Cog8 (Conserved oligomeric Golgi complex subunit 8) in Mus musculus

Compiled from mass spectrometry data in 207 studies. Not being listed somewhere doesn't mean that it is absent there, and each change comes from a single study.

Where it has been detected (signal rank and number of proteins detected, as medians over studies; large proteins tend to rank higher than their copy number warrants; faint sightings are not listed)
- blood myeloid cells	rank 980 of 6000 (1 study)
- spinal cord macrophages	rank 1300 of 8400 (1 study)
- proximal colon	rank 1400 of 5900 (1 study)
- distal colon	rank 1500 of 6000 (1 study)
- lacrimal gland	rank 810 of 1500 (1 study)
- MIN6 cells	rank 2400 of 8300 (1 study)
- ileum	rank 2000 of 6100 (1 study)
- N9 microglia	rank 2100 of 6300 (1 study)
- round spermatids	rank 2100 of 6100 (2 studies, 1900 to 2400)
- NSC-34 cells	rank 2200 of 6300 (1 study)
- cortical astrocytes	rank 2300 of 6500 (1 study)
- embryo head	rank 2400 of 7400 (1 study)
- lung fibroblasts	rank 2500 of 7100 (1 study)
- pancreatic islets	rank 2600 of 7200 (4 studies, 2500 to 2800)
- Th2 cells	rank 2600 of 7200 (1 study)
- subcutaneous adipose tissue	rank 2900 of 8700 (1 study)
- heart left ventricle	rank 2200 of 5100 (1 study)
- visceral adipose tissue	rank 2900 of 8700 (1 study)
- testis	rank 2800 of 7200 (5 studies, 1300 to 4200)
- colon (Mus musculus with Citrobacter rodentium)	rank 2300 of 4700 (1 study)
- Paneth cells	rank 2300 of 4600 (1 study)
- colon	rank 3100 of 8200 (4 studies, 2400 to 3800)
- fibroblasts	rank 3100 of 7900 (1 study)
- mini-oocytes	rank 2700 of 6000 (1 study)
- pancreas	rank 3000 of 7400 (2 studies, 2700 to 3300)
- Paneth cells (Mus musculus with Salmonella enterica)	rank 2400 of 4600 (1 study)
- sublingual gland	rank 2200 of 3900 (1 study)
- full-grown oocytes	rank 2300 of 4200 (1 study)
- submandibular gland	rank 2300 of 3900 (1 study)
- calvarial osteoblasts	rank 2600 of 4800 (1 study)
- spermatocytes	rank 3100 of 7000 (1 study)
- naive CD4+ T cells	rank 2500 of 4500 (1 study)
- IMG microglial cells	rank 3300 of 7700 (2 studies, 1700 to 4900)
- glomeruli	rank 3700 of 9700 (1 study)
- gonadal white adipocytes	rank 3300 of 7600 (1 study)
- brown adipose tissue	rank 3100 of 6600 (2 studies)
- B cells	rank 3200 of 7000 (2 studies, 2300 to 4100)
- MH22a cells	rank 3100 of 6300 (1 study)
- late 2-cell embryo	rank 2800 of 5200 (2 studies, 2700 to 2900)
- podocytes	rank 3400 of 7400 (1 study)
- iKras PDAC cells	rank 2800 of 5100 (1 study)
- colon epithelial cells	rank 3300 of 6800 (3 studies, 3200 to 3900)
- nucleus pulposus	rank 2600 of 4300 (1 study)
- intestinal epithelial cells	rank 3500 of 7300 (1 study)
- pericytes	rank 2900 of 5000 (1 study)
- bone marrow-derived macrophages	rank 3300 of 6300 (5 studies, 2500 to 4400)
- dorsal root ganglion	rank 3700 of 7900 (3 studies, 3400 to 3800)
- sperm	rank 2900 of 4700 (2 studies, 2500 to 3300)
- late 1-cell embryo	rank 3100 of 5200 (2 studies, 2800 to 3300)
- brain endothelial cells	rank 3100 of 5200 (2 studies, 1400 to 4700)
- gastric epithelial cells	rank 2800 of 4400 (1 study)
- cortical neurons	rank 3800 of 7700 (2 studies, 3600 to 4000)
- sciatic nerve	rank 3700 of 7100 (2 studies, 3100 to 4300)
- ML-1 cells	rank 3600 of 7000 (1 study)
- activated splenocytes	rank 3100 of 5000 (1 study)
- cortex	rank 3600 of 6700 (1 study)
- embryonic cerebral cortex	rank 3200 of 5300 (1 study)
- oocytes	rank 3100 of 4700 (2 studies, 2500 to 3600)
- liver endothelial cells	rank 2800 of 4100 (1 study)
- intestine	rank 3500 of 6200 (2 studies, 3100 to 4000)
- skin fibroblasts	rank 3300 of 5400 (1 study)
- retina	rank 3900 of 7500 (2 studies, 3300 to 4500)
- tenocytes	rank 3500 of 6200 (1 study)
- Hepa 1-6 cells	rank 4000 of 7800 (1 study)
- activated CD4+ T cells	rank 3000 of 4400 (1 study)
- microglia	rank 3900 of 7400 (3 studies, 1600 to 4800)
- embryonic stem cells	rank 3700 of 6800 (8 studies, middle half 3300 to 3900)
- spermatogonia	rank 3900 of 7300 (1 study)
- activated B cells	rank 4000 of 7800 (2 studies, 3900 to 4200)
- BV-2 cells	rank 3600 of 6200 (3 studies, 2900 to 4100)
- colon epithelium (Mus musculus with Citrobacter rodentium)	rank 3600 of 6300 (1 study)
- CGR8 cells	rank 3500 of 6000 (1 study)
- immortalized macrophages	rank 3200 of 4900 (1 study)
- hepatocytes	rank 4000 of 7700 (2 studies, 3200 to 4800)
- small cell lung cancer cells	rank 3500 of 5700 (1 study)
- thoracic aorta	rank 4100 of 7900 (1 study)
- embryonic fibroblasts	rank 3900 of 6900 (12 studies, middle half 3300 to 4500)
- T cells	rank 3800 of 6800 (2 studies, 3700 to 3900)
- striatum	rank 4400 of 8800 (1 study)
- kidney	rank 3800 of 6800 (9 studies, middle half 3300 to 4500)
- Th17 cells	rank 3700 of 6000 (1 study)
- NIH-3T3 cells	rank 3900 of 6800 (2 studies)
- liver sinusoidal endothelial cells	rank 3900 of 6500 (1 study)
- primary neurons	rank 4600 of 9200 (1 study)
- cytotoxic T cells	rank 3900 of 6700 (4 studies, 3800 to 4200)
- cultured microglia	rank 4100 of 7000 (1 study)
- large intestine	rank 4200 of 7300 (1 study)
- liver	rank 4100 of 7000 (21 studies, middle half 3500 to 4300)
- mIMCD3 cells	rank 3600 of 5500 (1 study)
- hippocampal neurons	rank 4200 of 7300 (2 studies, 3300 to 5100)
- pancreatic cancer organoids	rank 3500 of 5100 (1 study)
- mast cells	rank 4000 of 6600 (1 study)
- bone marrow inflammatory monocytes	rank 4100 of 6700 (1 study)
- small intestine	rank 4200 of 6900 (1 study)
- stomach	rank 4400 of 7700 (3 studies, 3600 to 5000)
- CD4+ T cells	rank 4100 of 6600 (4 studies, 3800 to 4200)
- epididymal white adipose tissue	rank 4200 of 6700 (2 studies, 3600 to 4700)
- MutuDC cells	rank 4100 of 6400 (1 study)
- thymus	rank 4500 of 7900 (2 studies, 4100 to 5000)
- B16 cells	rank 3800 of 5600 (1 study)
- γδT17 cells	rank 4000 of 6100 (1 study)
- cerebral cortex	rank 4500 of 7500 (2 studies, 4300 to 4700)
- posterior presomitic mesoderm	rank 4500 of 7400 (1 study)
- anterior presomitic mesoderm	rank 4600 of 7500 (1 study)
- lung	rank 4500 of 7000 (7 studies, 2700 to 5700)
- hippocampus	rank 4400 of 6800 (3 studies, 3800 to 5700)
- hepatoma cells	rank 5000 of 8600 (1 study)
- CD8+ T cells	rank 4500 of 7100 (5 studies, 3700 to 5000)
- B16-F10 cells	rank 4600 of 7400 (1 study)
- RAW264.7 cells	rank 4300 of 6200 (1 study)
- ovary	rank 4800 of 7900 (1 study)
- thalamus	rank 5100 of 8800 (1 study)
- immortalized bone marrow-derived macrophages	rank 4300 of 6300 (1 study)
- blood progenitor cells	rank 5000 of 8300 (1 study)
- spleen	rank 5100 of 8300 (5 studies, 2200 to 5500)
- somites	rank 4900 of 7500 (1 study)
- spinal cord stem cell cultures	rank 5000 of 7700 (1 study)
- cerebellum	rank 4800 of 6900 (1 study)
- brain	rank 5100 of 7700 (6 studies, 3400 to 6400)

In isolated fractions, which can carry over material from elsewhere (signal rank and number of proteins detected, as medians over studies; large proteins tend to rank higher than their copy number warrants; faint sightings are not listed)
- lung, extracellular vesicles	rank 640 of 3600 (1 study)
- skeletal muscle, insoluble fraction	rank 510 of 1800 (1 study)

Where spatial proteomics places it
- cytoplasm (UniProt gives Golgi)	liver

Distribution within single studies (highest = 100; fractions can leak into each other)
- BV-2 cells 100, cultured microglia 100, microglia 46
- dorsal root ganglion 100, dorsal spinal cord 40, paw skin 31
- fractions of 4T1 cells: 2800 g pellet 100, large extracellular vesicles 87, blebbisomes 60, small extracellular vesicles 45

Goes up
- hearts of mice; AAV wild-type Rbm20 vs PBS, in wild-type mice: 2.8-fold (n=4)
- cytoplasmic fraction of livers from 3-month-old C57BL/6 mice; hepatocyte-specific Atg7 knockout vs control: 2-fold
- lung of adult C57BL/6J mice; bleomycin (21 days) vs PBS, in wild type: 1.3-fold (n=3)
- CD11b-positive microglia isolated from cerebrum of mice; APP NL-G-F knock-in vs wild type, 12 months old: 1.8-fold (n=3)

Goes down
- decellularized extracellular matrix of colon from mice; DSS colitis day 80 vs healthy: 2.4-fold (n=5)
- EpCAM+ colonic epithelial cells sorted from distal colon of C57BL/6 mice; wild-type C. rodentium-attached cells (6 dpi) vs uninfected: 1.5-fold (n=3)
- EpCAM+ colonic epithelial cells sorted from distal colon of C57BL/6 mice; CRM12 C. rodentium-attached cells (6 dpi) vs uninfected: 1.7-fold (n=3)
- NP-40 soluble fraction of left ventricles of 14-17 week old mice; Rbm20 P635L knock-in vs wild type: 1.5-fold (n=6)
- NP-40 soluble fraction of left ventricles of 14-17 week old mice; Rbm20 R636Q knock-in vs wild type: 1.4-fold (n=6)
- immortalized bone-marrow-derived macrophages from mice; Pam3CSK4 priming then transfected Kdo2-lipid A vs untreated: 4-fold (n=3)

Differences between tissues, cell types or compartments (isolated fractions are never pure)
- Mus musculus; dorsal spinal cord vs dorsal root ganglia: 2.5-fold lower (n=6)
- Mus musculus; kidney vs brain: 1.4-fold higher (n=2)
- Mus musculus nuclear extract; kidney vs liver, ZT4: 1.6-fold lower (n=3)
- Mus musculus; liver vs brain: 1.3-fold higher (n=2)